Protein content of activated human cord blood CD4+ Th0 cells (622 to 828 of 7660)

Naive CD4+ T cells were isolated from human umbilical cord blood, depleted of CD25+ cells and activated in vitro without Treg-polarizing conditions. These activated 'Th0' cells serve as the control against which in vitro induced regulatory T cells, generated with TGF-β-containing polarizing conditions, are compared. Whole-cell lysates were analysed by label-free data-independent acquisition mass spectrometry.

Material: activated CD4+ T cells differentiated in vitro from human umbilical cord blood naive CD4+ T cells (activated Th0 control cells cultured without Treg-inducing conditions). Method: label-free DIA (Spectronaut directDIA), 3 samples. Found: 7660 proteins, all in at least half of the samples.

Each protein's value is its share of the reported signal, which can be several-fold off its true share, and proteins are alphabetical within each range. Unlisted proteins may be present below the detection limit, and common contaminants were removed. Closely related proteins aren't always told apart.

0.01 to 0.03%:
{"Symbol": "AAAS", "Name": "Aladin"}
{"Symbol": "ABCB10", "Name": "ATP-binding cassette sub-family B member 10, mitochondrial"}
{"Symbol": "ABCD3", "Name": "ATP-binding cassette sub-family D member 3"}
{"Symbol": "ADGRE5", "Name": "Adhesion G protein-coupled receptor E5"}
{"Symbol": "AHCTF1", "Name": "Protein ELYS"}
{"Symbol": "ALG5", "Name": "Dolichyl-phosphate beta-glucosyltransferase"}
{"Symbol": "ALOX5AP", "Name": "Arachidonate 5-lipoxygenase-activating protein"}
{"Symbol": "APOL2", "Name": "Apolipoprotein L2"}
{"Symbol": "AQR", "Name": "RNA helicase aquarius"}
{"Symbol": "ARL8A", "Name": "ADP-ribosylation factor-like protein 8A"}
{"Symbol": "ARPC4", "Name": "Actin-related protein 2/3 complex subunit 4"}
{"Symbol": "ATP2A3", "Name": "Sarcoplasmic/endoplasmic reticulum calcium ATPase 3"}
{"Symbol": "ATP5MJ", "Name": "ATP synthase F(0) complex subunit j, mitochondrial"}
{"Symbol": "ATP5MK", "Name": "ATP synthase F(0) complex subunit k, mitochondrial"}
{"Symbol": "AURKB", "Name": "Aurora kinase B"}
{"Symbol": "BAX", "Name": "Apoptosis regulator BAX"}
{"Symbol": "BRI3BP", "Name": "BRI3-binding protein"}
{"Symbol": "BYSL", "Name": "Bystin"}
{"Symbol": "CAPRIN1", "Name": "Caprin-1"}
{"Symbol": "CAT", "Name": "Catalase"}
{"Symbol": "CBX1", "Name": "Chromobox protein homolog 1"}
{"Symbol": "CCAR2", "Name": "Cell cycle and apoptosis regulator protein 2"}
{"Symbol": "CCDC47", "Name": "PAT complex subunit CCDC47"}
{"Symbol": "CCDC86", "Name": "Coiled-coil domain-containing protein 86"}
{"Symbol": "CCT3", "Name": "T-complex protein 1 subunit gamma"}
{"Symbol": "CCT8", "Name": "T-complex protein 1 subunit theta"}
{"Symbol": "CD47", "Name": "Leukocyte surface antigen CD47"}
{"Symbol": "CD48", "Name": "CD48 antigen"}
{"Symbol": "CD82", "Name": "CD82 antigen"}
{"Symbol": "CEBPZ", "Name": "CCAAT/enhancer-binding protein zeta"}
{"Symbol": "CELF2", "Name": "CUGBP Elav-like family member 2"}
{"Symbol": "CHD3", "Name": "Chromodomain-helicase-DNA-binding protein 3"}
{"Symbol": "CISD2", "Name": "CDGSH iron-sulfur domain-containing protein 2"}
{"Symbol": "CLPTM1", "Name": "Putative lipid scramblase CLPTM1"}
{"Symbol": "COA3", "Name": "Cytochrome c oxidase assembly factor 3 homolog, mitochondrial"}
{"Symbol": "COPA", "Name": "Coatomer subunit alpha"}
{"Symbol": "COX7A2", "Name": "Cytochrome c oxidase subunit 7A2, mitochondrial"}
{"Symbol": "CPOX", "Name": "Oxygen-dependent coproporphyrinogen-III oxidase, mitochondrial"}
{"Symbol": "CSNK2A1", "Name": "Casein kinase II subunit alpha"}
{"Symbol": "CSTF3", "Name": "Cleavage stimulation factor subunit 3"}
{"Symbol": "DDX1", "Name": "ATP-dependent RNA helicase DDX1"}
{"Symbol": "DDX39A", "Name": "ATP-dependent RNA helicase DDX39A"}
{"Symbol": "DDX56", "Name": "Probable ATP-dependent RNA helicase DDX56"}
{"Symbol": "DHX30", "Name": "ATP-dependent RNA helicase DHX30"}
{"Symbol": "DNAJA3", "Name": "DnaJ homolog subfamily A member 3, mitochondrial"}
{"Symbol": "DNMT1", "Name": "DNA (cytosine-5)-methyltransferase 1"}
{"Symbol": "DPM3", "Name": "Dolichol-phosphate mannosyltransferase subunit 3"}
{"Symbol": "EEF1G", "Name": "Elongation factor 1-gamma"}
{"Symbol": "EIF2S2", "Name": "Eukaryotic translation initiation factor 2 subunit 2"}
{"Symbol": "ERO1A", "Name": "ERO1-like protein alpha"}
{"Symbol": "EXOSC10", "Name": "Exosome complex component 10"}
{"Symbol": "FADS2", "Name": "Acyl-CoA 6-desaturase"}
{"Symbol": "FAF2", "Name": "FAS-associated factor 2"}
{"Symbol": "FASN", "Name": "Fatty acid synthase"}
{"Symbol": "FIP1L1", "Name": "Pre-mRNA 3'-end-processing factor FIP1"}
{"Symbol": "FLOT1", "Name": "Flotillin-1"}
{"Symbol": "FTSJ3", "Name": "pre-rRNA 2'-O-ribose RNA methyltransferase FTSJ3"}
{"Symbol": "FUBP3", "Name": "Far upstream element-binding protein 3"}
{"Symbol": "GFM1", "Name": "Elongation factor G, mitochondrial"}
{"Symbol": "GLG1", "Name": "Golgi apparatus protein 1"}
{"Symbol": "GNAI3", "Name": "Guanine nucleotide-binding protein G(i) subunit alpha-3"}
{"Symbol": "H1-10", "Name": "Histone H1.10"}
{"Symbol": "HSPA1A/HSPA1B", "Name": "Heat shock 70 kDa protein 1A"}
{"Symbol": "HVCN1", "Name": "Voltage-gated hydrogen channel 1"}
{"Symbol": "IARS2", "Name": "Isoleucine--tRNA ligase, mitochondrial"}
{"Symbol": "IMP4", "Name": "U3 small nucleolar ribonucleoprotein protein IMP4"}
{"Symbol": "ITGB1", "Name": "Integrin beta-1"}
{"Symbol": "KDM2A", "Name": "Lysine-specific demethylase 2A"}
{"Symbol": "KRR1", "Name": "KRR1 small subunit processome component homolog"}
{"Symbol": "LAMTOR1", "Name": "Ragulator complex protein LAMTOR1"}
{"Symbol": "LAS1L", "Name": "Ribosomal biogenesis protein LAS1L"}
{"Symbol": "LGALS3BP", "Name": "Galectin-3-binding protein"}
{"Symbol": "LNPEP", "Name": "Leucyl-cystinyl aminopeptidase"}
{"Symbol": "LSM6", "Name": "U6 snRNA-associated Sm-like protein LSm6"}
{"Symbol": "LSM8", "Name": "U6 snRNA-associated Sm-like protein LSm8"}
{"Symbol": "LSS", "Name": "Lanosterol synthase"}
{"Symbol": "MAGT1", "Name": "Dolichyl-diphosphooligosaccharide--protein glycosyltransferase subunit MAGT1"}
{"Symbol": "MLEC", "Name": "Malectin"}
{"Symbol": "MOGS", "Name": "Mannosyl-oligosaccharide glucosidase"}
{"Symbol": "MRPL17", "Name": "Large ribosomal subunit protein bL17m"}
{"Symbol": "MRPL22", "Name": "Large ribosomal subunit protein uL22m"}
{"Symbol": "MRPL38", "Name": "Large ribosomal subunit protein mL38"}
{"Symbol": "MRPS34", "Name": "Small ribosomal subunit protein mS34"}
{"Symbol": "MTA1", "Name": "Metastasis-associated protein MTA1"}
{"Symbol": "MTDH", "Name": "Protein LYRIC"}
{"Symbol": "MTHFD1L", "Name": "Monofunctional C1-tetrahydrofolate synthase, mitochondrial"}
{"Symbol": "MTREX", "Name": "Exosome RNA helicase MTR4"}
{"Symbol": "MTRFR", "Name": "Mitochondrial translation release factor in rescue"}
{"Symbol": "MYL12B/MYL12A", "Name": "Myosin regulatory light chain 12B"}
{"Symbol": "NACA", "Name": "Nascent polypeptide-associated complex subunit alpha, muscle-specific form"}
{"Symbol": "NCLN", "Name": "BOS complex subunit NCLN"}
{"Symbol": "NCOA5", "Name": "Nuclear receptor coactivator 5"}
{"Symbol": "NDUFA13", "Name": "NADH dehydrogenase [ubiquinone] 1 alpha subcomplex subunit 13"}
{"Symbol": "NDUFA5", "Name": "NADH dehydrogenase [ubiquinone] 1 alpha subcomplex subunit 5"}
{"Symbol": "NDUFA8", "Name": "NADH dehydrogenase [ubiquinone] 1 alpha subcomplex subunit 8"}
{"Symbol": "NDUFB5", "Name": "NADH dehydrogenase [ubiquinone] 1 beta subcomplex subunit 5, mitochondrial"}
{"Symbol": "NDUFB6", "Name": "NADH dehydrogenase [ubiquinone] 1 beta subcomplex subunit 6"}
{"Symbol": "NDUFS2", "Name": "NADH dehydrogenase [ubiquinone] iron-sulfur protein 2, mitochondrial"}
{"Symbol": "NDUFS8", "Name": "NADH dehydrogenase [ubiquinone] iron-sulfur protein 8, mitochondrial"}
{"Symbol": "NDUFV1", "Name": "NADH dehydrogenase [ubiquinone] flavoprotein 1, mitochondrial"}
{"Symbol": "NGDN", "Name": "Neuroguidin"}
{"Symbol": "NOC3L", "Name": "Nucleolar complex protein 3 homolog"}
{"Symbol": "NOL10", "Name": "Nucleolar protein 10"}
{"Symbol": "NOL11", "Name": "Nucleolar protein 11"}
{"Symbol": "NSDHL", "Name": "Sterol-4-alpha-carboxylate 3-dehydrogenase, decarboxylating"}
{"Symbol": "NUP107", "Name": "Nuclear pore complex protein Nup107"}
{"Symbol": "NUP133", "Name": "Nuclear pore complex protein Nup133"}
{"Symbol": "NUP153", "Name": "Nuclear pore complex protein Nup153"}
{"Symbol": "NUP50", "Name": "Nuclear pore complex protein Nup50"}
{"Symbol": "NUP54", "Name": "Nucleoporin p54"}
{"Symbol": "NUP62", "Name": "Nuclear pore glycoprotein p62"}
{"Symbol": "NUP85", "Name": "Nuclear pore complex protein Nup85"}
{"Symbol": "NUP98", "Name": "Nuclear pore complex protein Nup98-Nup96"}
{"Symbol": "NXF1", "Name": "Nuclear RNA export factor 1"}
{"Symbol": "OCIAD1", "Name": "OCIA domain-containing protein 1"}
{"Symbol": "OCIAD2", "Name": "OCIA domain-containing protein 2"}
{"Symbol": "OSBPL5", "Name": "Oxysterol-binding protein-related protein 5"}
{"Symbol": "PCK2", "Name": "Phosphoenolpyruvate carboxykinase [GTP], mitochondrial"}
{"Symbol": "PDCD6", "Name": "Programmed cell death protein 6"}
{"Symbol": "PGK1", "Name": "Phosphoglycerate kinase 1"}
{"Symbol": "PML", "Name": "Protein PML"}
{"Symbol": "PMPCA", "Name": "Mitochondrial-processing peptidase subunit alpha"}
{"Symbol": "PPAN", "Name": "Suppressor of SWI4 1 homolog"}
{"Symbol": "PQBP1", "Name": "Polyglutamine-binding protein 1"}
{"Symbol": "PRDX5", "Name": "Peroxiredoxin-5, mitochondrial"}
{"Symbol": "PRPF31", "Name": "U4/U6 small nuclear ribonucleoprotein Prp31"}
{"Symbol": "PTGES2", "Name": "Prostaglandin E synthase 2"}
{"Symbol": "PUF60", "Name": "Poly(U)-binding-splicing factor PUF60"}
{"Symbol": "PUM3", "Name": "Pumilio homolog 3"}
{"Symbol": "RAB5C", "Name": "Ras-related protein Rab-5C"}
{"Symbol": "RAB6A", "Name": "Ras-related protein Rab-6A"}
{"Symbol": "RAB8A", "Name": "Ras-related protein Rab-8A"}
{"Symbol": "RAD21", "Name": "Double-strand-break repair protein rad21 homolog"}
{"Symbol": "RANBP2", "Name": "E3 SUMO-protein ligase RanBP2"}
{"Symbol": "RBBP6", "Name": "E3 ubiquitin-protein ligase RBBP6"}
{"Symbol": "RBM15", "Name": "RNA-binding protein 15"}
{"Symbol": "RBM17", "Name": "Splicing factor 45"}
{"Symbol": "RCC2", "Name": "Protein RCC2"}
{"Symbol": "RDH13", "Name": "Retinol dehydrogenase 13"}
{"Symbol": "RER1", "Name": "Protein RER1"}
{"Symbol": "RFC5", "Name": "Replication factor C subunit 5"}
{"Symbol": "RGPD8", "Name": "RANBP2-like and GRIP domain-containing protein 8"}
{"Symbol": "RIF1", "Name": "Telomere-associated protein RIF1"}
{"Symbol": "RPA1", "Name": "Replication protein A 70 kDa DNA-binding subunit"}
{"Symbol": "RPF2", "Name": "Ribosome production factor 2 homolog"}
{"Symbol": "RPL32", "Name": "Large ribosomal subunit protein eL32"}
{"Symbol": "RPL5", "Name": "Large ribosomal subunit protein uL18"}
{"Symbol": "RPL7L1", "Name": "Ribosomal protein uL30-like"}
{"Symbol": "RPS15", "Name": "Small ribosomal subunit protein uS19"}
{"Symbol": "RPS20", "Name": "Small ribosomal subunit protein uS10"}
{"Symbol": "RPS24", "Name": "Small ribosomal subunit protein eS24"}
{"Symbol": "RRP1", "Name": "Ribosomal RNA processing protein 1 homolog A"}
{"Symbol": "RRS1", "Name": "Ribosome biogenesis regulatory protein homolog"}
{"Symbol": "RTCB", "Name": "RNA-splicing ligase RtcB homolog"}
{"Symbol": "RUNX3", "Name": "Runt-related transcription factor 3"}
{"Symbol": "SAFB2", "Name": "Scaffold attachment factor B2"}
{"Symbol": "SAR1A", "Name": "Small COPII coat GTPase SAR1A"}
{"Symbol": "SCAF4", "Name": "SR-related and CTD-associated factor 4"}
{"Symbol": "SCCPDH", "Name": "Saccharopine dehydrogenase-like oxidoreductase"}
{"Symbol": "SCO1", "Name": "Protein SCO1 homolog, mitochondrial"}
{"Symbol": "SEC61G", "Name": "Protein transport protein Sec61 subunit gamma"}
{"Symbol": "SERBP1", "Name": "SERPINE1 mRNA-binding protein 1"}
{"Symbol": "SF3A2", "Name": "Splicing factor 3A subunit 2"}
{"Symbol": "SIGMAR1", "Name": "Sigma non-opioid intracellular receptor 1"}
{"Symbol": "SLC25A12", "Name": "Electrogenic aspartate/glutamate antiporter SLC25A12, mitochondrial"}
{"Symbol": "SLC25A13", "Name": "Electrogenic aspartate/glutamate antiporter SLC25A13, mitochondrial"}
{"Symbol": "SLC25A20", "Name": "Mitochondrial carnitine/acylcarnitine carrier protein"}
{"Symbol": "SLC2A1", "Name": "Solute carrier family 2, facilitated glucose transporter member 1"}
{"Symbol": "SLTM", "Name": "SAFB-like transcription modulator"}
{"Symbol": "SMARCB1", "Name": "SWI/SNF-related matrix-associated actin-dependent regulator of chromatin subfamily B member 1"}
{"Symbol": "SNRPB2", "Name": "U2 small nuclear ribonucleoprotein B''"}
{"Symbol": "SNW1", "Name": "SNW domain-containing protein 1"}
{"Symbol": "SOAT1", "Name": "Sterol O-acyltransferase 1"}
{"Symbol": "SRRT", "Name": "Serrate RNA effector molecule homolog"}
{"Symbol": "SRSF2", "Name": "Serine/arginine-rich splicing factor 2"}
{"Symbol": "SUCLG2", "Name": "Succinate--CoA ligase [GDP-forming] subunit beta, mitochondrial"}
{"Symbol": "SUMO1", "Name": "Small ubiquitin-related modifier 1"}
{"Symbol": "SUN2", "Name": "SUN domain-containing protein 2"}
{"Symbol": "SURF4", "Name": "Surfeit locus protein 4"}
{"Symbol": "SYNGR2", "Name": "Synaptogyrin-2"}
{"Symbol": "TAGLN2", "Name": "Transgelin-2"}
{"Symbol": "THOC1", "Name": "THO complex subunit 1"}
{"Symbol": "THOC2", "Name": "THO complex subunit 2"}
{"Symbol": "THOC6", "Name": "THO complex subunit 6"}
{"Symbol": "TIMM44", "Name": "Mitochondrial import inner membrane translocase subunit TIM44"}
{"Symbol": "TM9SF3", "Name": "Transmembrane 9 superfamily member 3"}
{"Symbol": "TMED10", "Name": "Transmembrane emp24 domain-containing protein 10"}
{"Symbol": "TMED5", "Name": "Transmembrane emp24 domain-containing protein 5"}
{"Symbol": "TMEM43", "Name": "Transmembrane protein 43"}
{"Symbol": "TMEM70", "Name": "Transmembrane protein 70, mitochondrial"}
{"Symbol": "TPR", "Name": "Nucleoprotein TPR"}
{"Symbol": "TRABD", "Name": "TraB domain-containing protein"}
{"Symbol": "TRAF3IP3", "Name": "TRAF3-interacting JNK-activating modulator"}
{"Symbol": "UPF2", "Name": "Regulator of nonsense transcripts 2"}
{"Symbol": "UTP20", "Name": "Small subunit processome component 20 homolog"}
{"Symbol": "UTP3", "Name": "Something about silencing protein 10"}
{"Symbol": "VMA21", "Name": "Vacuolar ATPase assembly integral membrane protein VMA21"}
{"Symbol": "WBP11", "Name": "WW domain-binding protein 11"}
{"Symbol": "WDR1", "Name": "WD repeat-containing protein 1"}
{"Symbol": "WDR12", "Name": "Ribosome biogenesis protein WDR12"}
{"Symbol": "WDR3", "Name": "WD repeat-containing protein 3"}
{"Symbol": "WDR46", "Name": "WD repeat-containing protein 46"}
{"Symbol": "WTAP", "Name": "Pre-mRNA-splicing regulator WTAP"}
{"Symbol": "YME1L1", "Name": "ATP-dependent zinc metalloprotease YME1L1"}
{"Symbol": "ZC3H11A", "Name": "Zinc finger CCCH domain-containing protein 11A"}
{"Symbol": "ZC3HAV1", "Name": "Zinc finger CCCH-type antiviral protein 1"}
{"Symbol": "ZMPSTE24", "Name": "CAAX prenyl protease 1 homolog"}